**ZFAND3 – AN1-type zinc finger protein 3 in Homo sapiens**

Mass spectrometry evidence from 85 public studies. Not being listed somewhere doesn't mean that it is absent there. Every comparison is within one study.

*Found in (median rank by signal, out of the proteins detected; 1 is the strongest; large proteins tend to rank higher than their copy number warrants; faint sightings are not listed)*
  trophectoderm-like cells [rank 2900 of 8600 (1 study)]
  renal proximal tubular epithelial cells [rank 3400 of 7500 (1 study)]
  fibroblasts (Homo sapiens with Human betaherpesvirus 5) [rank 3300 of 6900 (1 study)]
  THP-1 macrophages [rank 3000 of 5600 (1 study)]
  MOLT-4 cells [rank 2900 of 5000 (1 study)]
  LM2 cells [rank 3500 of 7400 (1 study)]
  renal proximal tubular epithelial cells (Homo sapiens with BK polyomavirus) [rank 3600 of 7500 (1 study)]
  hESC-derived organoids [rank 3600 of 7200 (1 study)]
  DAOY cells [rank 3800 of 7000 (1 study)]
  fibroblasts [rank 3800 of 6800 (1 study)]
  MD55A3 cells [rank 4100 of 7700 (1 study)]
  HFFF-TERT fibroblasts (Homo sapiens with human cytomegalovirus) [rank 4100 of 7300 (1 study)]
  MDA-MB-231 cells [rank 4200 of 7700 (7 studies, 2200 to 6100)]
  U937 cells [rank 4100 of 7300 (1 study)]
  OVCAR-8 cells [rank 4000 of 6600 (1 study)]
  embryoid bodies [rank 4800 of 9500 (1 study)]
  HEK293T cells [rank 4400 of 7900 (2 studies, 3700 to 5100)]
  Hep3B2.1-7 cells [rank 4000 of 6600 (1 study)]
  K562 cells [rank 4400 of 7900 (4 studies, 2800 to 5900)]
  U2OS cells [rank 4400 of 7800 (2 studies, 4300 to 4500)]
  melanoma cells [rank 4300 of 7400 (1 study)]
  A375 cells [rank 4600 of 8100 (3 studies, 4400 to 5800)]
  SW480 cells [rank 4700 of 7900 (1 study)]
  induced pluripotent stem cells [rank 5100 of 8800 (4 studies, 3800 to 5800)]
  SH-SY5Y cells [rank 5300 of 9400 (1 study)]
  urothelial cells [rank 4800 of 7500 (1 study)]
  HFFF-TERT fibroblasts (Homo sapiens with Human betaherpesvirus 5) [rank 5000 of 7800 (1 study)]
  SW620 cells [rank 5100 of 7900 (1 study)]
  lymphoma cell lines [rank 5400 of 9100 (1 study)]
  MCF-7 cells [rank 5000 of 7400 (3 studies, 4900 to 5200)]
  urothelial cells (Homo sapiens with BK polyomavirus) [rank 5000 of 7500 (1 study)]
  HCT116 cells [rank 5400 of 8700 (5 studies, 2700 to 6300)]
  SEM cells [rank 5200 of 8100 (1 study)]
  RC-K8 cells [rank 5200 of 7800 (1 study)]
  PANC-1 cells [rank 5400 of 8500 (2 studies)]
  Jurkat cells [rank 5200 of 7500 (1 study)]
  A549 cells [rank 5700 of 8700 (2 studies, 5100 to 6400)]
  T-REx-293 cells [rank 5800 of 8900 (1 study)]
  SK-MEL-28 cells [rank 6500 of 11000 (1 study)]
  LS180 cells [rank 6600 of 11000 (1 study)]
  embryonic stem cells [rank 6000 of 8900 (1 study)]
  HEK293 cells [rank 6200 of 9300 (2 studies, 5200 to 7300)]
  IMR-90 cells [rank 6100 of 8800 (1 study)]
  PC-3 cells [rank 6200 of 9000 (1 study)]
  Merkel cell carcinoma xenograft tumor (Homo sapiens with Mus musculus) [rank 6900 of 11000 (1 study)]
  MDA-MB-468 cells [rank 7000 of 11000 (1 study)]

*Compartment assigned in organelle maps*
  nucleus [NCI-H1568 cells, NCI-H1975 cells, NCI-H2009 cells, NCI-H727 cells]

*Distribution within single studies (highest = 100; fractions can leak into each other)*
  haematopoietic and lymphoid cancer cell lines 100, prostate cancer cell lines 85, autonomic ganglia cancer cell lines 71, stomach cancer cell lines 70, down to central nervous system cancer cell lines 47

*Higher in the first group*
  embryoid bodies vs iPSCs [embryoid bodies differentiated from human hi12 iPSCs vs human hi12 induced pluripotent stem cells]: 1.6x (n=3)
  auxin-induced UPF1 depletion (12 h) vs DMSO [human HCT116 cells with auxin-inducible degron-tagged UPF1]: 1.8x (n=3)
  auxin-induced UPF1 depletion (15 h) vs DMSO [human HCT116 cells with auxin-inducible degron-tagged UPF1]: 1.8x (n=5)
  auxin-induced UPF1 depletion (18 h) vs DMSO [human HCT116 cells with auxin-inducible degron-tagged UPF1]: 1.8x (n=5)
  auxin-induced UPF1 depletion (24 h) vs DMSO [human HCT116 cells with auxin-inducible degron-tagged UPF1]: 1.5x (n=4)
  chronic heat stress 39 °C for 1 day vs 37 °C, wild type [human HEK293T cells]: 2x (n=3)
  chronic heat stress 39 °C for 4 days vs 37 °C, wild type [human HEK293T cells]: 2x (n=3)
  chronic heat stress 39 °C for 4 days vs 37 °C, Hsp90α knockout [human HEK293T cells]: 2.3x (n=3)
  chronic heat stress 39 °C for 4 days vs 37 °C, Hsp90β knockout [human HEK293T cells]: 1.6x (n=3)
  cysteine-free medium vs complete medium (24 h) [human HEK293T cells]: 1.7x (n=4)
  MG132 vs DMSO in complete medium [human HEK293T cells]: 1.9x (n=4)
  MG132 vs DMSO in cysteine-free medium [human HEK293T cells]: 1.6x (n=4)
  MG132 (from 2 h after infection) vs no MG132, in vaccinia virus infection at 12 h [human HFFF-TERT fibroblasts]: 4.7x (n=3)
  elesclomol with CuCl2 vs vehicle (DMSO) [human HT-1080 fibrosarcoma cells]: 1.6x (n=3)
  8 uM Bortezomib (4 h) vs untreated, proliferative cells [human IMR90 lung fibroblasts]: 2.1x (n=4)
  8 uM Bortezomib (4 h) vs untreated, senescent cells [human IMR90 lung fibroblasts]: 2.1x (n=4)
  long-term estrogen-deprived (LTED) vs parental, both serum-starved and unstimulated [human MCF7 breast cancer cells]: 2.1x (n=3)
  long-term estrogen-deprived (LTED) cells in their own estrogen-free medium vs parental cells in normal medium [human MCF7 breast cancer cells]: 1.5x (n=3)
  tamoxifen-resistant (TAMR) cells with 4-hydroxytamoxifen vs parental cells in normal medium [human MCF7 breast cancer cells]: 2.5x (n=3)
  cisplatin-resistant vs cisplatin-sensitive [human MDA-MB-231 triple-negative breast cancer cells]: 2x (n=3)
  3 nM carfilzomib (16 h) vs DMSO [human OPM2 multiple myeloma cells]: 1.6x (n=3)
  12 h after enzymatic dissociation vs undissociated monolayer [human induced pluripotent stem cell-derived retinal pigment epithelium monolayers]: 1.4x (n=3)
  DOT1L inhibitor plus EZH2 inhibitor vs DMSO [human SU-DHL-6 diffuse large B cell lymphoma cells]: 1.8x (n=4)
  EL133 vs DMSO [human U2OS cells]: 1.6x (n=4)

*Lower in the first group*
  A. baumannii outer membrane vesicles (100 μg/ml, 3 h) vs PBS [human A549 lung epithelial cells]: 1.9x (n=5)
  hypoxia (1% O2, 1 week) vs normoxia (21% O2) [human HEK293 wild-type cells]: 3.1x (n=3)
  diclofenac vs DMSO vehicle [human HepG2 hepatoma cells]: 1.5x (n=3)
  vaccinia virus 6 h vs 18 h mock [human HFFF-TERT fibroblasts]: 1.8x (n=3)
  vaccinia virus 8 h vs 18 h mock [human HFFF-TERT fibroblasts]: 2.6x (n=3)
  vaccinia virus 12 h vs 18 h mock [human HFFF-TERT fibroblasts]: 3.9x (n=3)
  vaccinia virus 18 h vs 18 h mock [human HFFF-TERT fibroblasts]: 6x (n=3)
  Ngn2-induced neurons (18 days) vs hiPSCs [human hiPSC-derived Ngn2-induced neurons vs human hiPSCs]: 5.2x (n=2)
  day 14 of neuronal differentiation vs undifferentiated iPSCs [human KOLF2.1J iPSCs differentiated into neurons in culture]: 1.7x (n=5)
  day 21 of neuronal differentiation vs undifferentiated iPSCs [human KOLF2.1J iPSCs differentiated into neurons in culture]: 2.2x (n=5)
  day 28 of neuronal differentiation vs undifferentiated iPSCs [human KOLF2.1J iPSCs differentiated into neurons in culture]: 2.3x (n=5)
  day 13 of differentiation vs day 0 iPSCs [human Ff-I01 iPSCs differentiated into hepatocyte-like cells in 2D culture]: 1.6x (n=3)
  day 17 of differentiation vs day 0 iPSCs [human Ff-I01 iPSCs differentiated into hepatocyte-like cells in 2D culture]: 2.6x (n=2)
  day 21 of differentiation vs day 0 iPSCs [human Ff-I01 iPSCs differentiated into hepatocyte-like cells in 2D culture]: 1.9x (n=3)
  differentiation day 1 (24 h) vs proliferating myoblasts (day -1) [immortalized human KM155C25 skeletal muscle satellite cells]: 1.4x (n=3)
  differentiation day 4 (96 h) vs proliferating myoblasts (day -1) [immortalized human KM155C25 skeletal muscle satellite cells]: 1.4x (n=3)
  compound T (48 h) vs DMSO [human LNCaP cells]: 2.3x (n=3)
  palbociclib (7 days) vs DMSO, in serum-containing medium [human MDA-MB-231 breast cancer cells]: 1.4x (n=2)
  palbociclib (7 days) vs DMSO, serum-free medium for the last 24 h [human MDA-MB-231 breast cancer cells]: 1.4x (n=3)
  PRLX-93936 (500 nM, 10 h) vs DMSO [human PANC-1 pancreatic cancer cells]: 1.9x (n=3)
  5 uM brequinar (24 h) vs DMSO [human PaTu-8988T pancreatic cancer cells]: 3x (n=3)
  compound T (48 h) vs DMSO [human PC3 cells]: 1.7x (n=3)
  day 18 vs day 0 of neuronal induction, 2D culture [human ReNcell neural stem cells differentiated into neurons]: 1.6x (n=2)
  day 18 vs day 0 of neuronal induction, 3D culture [human ReNcell neural stem cells differentiated into neurons]: 2.2x (n=2)
  CTCF degradation by IAA (12 h) vs untreated [human SEM B-cell acute lymphoblastic leukemia cells carrying an auxin-inducible degron on CTCF]: 1.4x (n=3)
  CTCF degradation by IAA (24 h) vs untreated [human SEM B-cell acute lymphoblastic leukemia cells carrying an auxin-inducible degron on CTCF]: 1.5x (n=3)
  rosiglitazone vs DMSO (8 days) [in vitro differentiated human SGBS adipocytes]: 2.5x (n=3)
  SW620 vs SW480 cells [human SW620 colorectal adenocarcinoma cells vs human SW480 colorectal adenocarcinoma cells]: 1.3x (n=3)
  temozolomide for 10 days vs untreated [human U251 glioblastoma cells under continuous temozolomide treatment]: 1.8x (n=5)
  DON vs untreated [human U937 promonocytic cells]: 1.8x (n=3)
  DON plus prostratin vs untreated [human U937 promonocytic cells]: 1.8x (n=3)

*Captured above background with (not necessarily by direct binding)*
  TurboID-HMGB2 pull-down vs nuclear-localized TurboID control [streptavidin pull-downs of biotinylated proteins from human A375 melanoma cells expressing TurboID-HMGB2 vs streptavidin pull-downs of biotinylated proteins from human A375 melanoma cells expressing nuclear-localized TurboID]: 2.1x (n=3)
  RPN11-tag pull-down vs untagged wild-type control, both crosslinked [streptavidin pull-downs from human HCT116 cells]: quantified only in RPN11 bait (n=2)

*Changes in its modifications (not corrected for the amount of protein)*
  S109 phosphorylation (Q9H8U3): MRTX1257 (24 h) vs DMSO [human NCI-H358 lung cancer cells]: 1.8x lower (n=4)
  S122 phosphorylation (Q9H8U3): vvDD-IL2 vaccinia virus infection vs mock [human PANC-1 pancreatic carcinoma cells]: 1.5x lower (n=4)
  S124 phosphorylation (Q9H8U3): vvDD-IL2 vaccinia virus infection vs mock [human PANC-1 pancreatic carcinoma cells]: 1.8x lower (n=4)
  S129 phosphorylation (Q9H8U3): HBSS starvation (1 h) vs fed DMEM [human A549 cells]: 2.1x higher (n=6)
  S129 phosphorylation (Q9H8U3): vvDD-IL2 vaccinia virus infection vs mock [human PANC-1 pancreatic carcinoma cells]: 1.7x lower (n=4)
  S129 phosphorylation (Q9H8U3): DYRK1B-SFB overexpression (doxycycline, 36 h) vs DYRK1B control line [human RPE1 epithelial cells]: 2.2x lower (n=2)
  S129 phosphorylation (Q9H8U3): DYRK1A(WT)-SFB overexpression vs parental [human RPE-1 retinal pigment epithelial cells]: 1.7x lower (n=4)
  S129 phosphorylation (Q9H8U3): kinase-dead DYRK1A(K188R)-SFB vs wild-type DYRK1A-SFB overexpression [human RPE-1 retinal pigment epithelial cells]: 2x higher (n=4)
  T112 phosphorylation (Q9H8U3): hypoxia and glucose deprivation vs normoxia and glucose-replete [human 5637 bladder cancer cells]: 3.9x lower (n=3)
  T112 phosphorylation (Q9H8U3): MRTX1257 (24 h) vs DMSO [human MIA PaCa-2 pancreatic cancer cells]: 2x lower (n=4)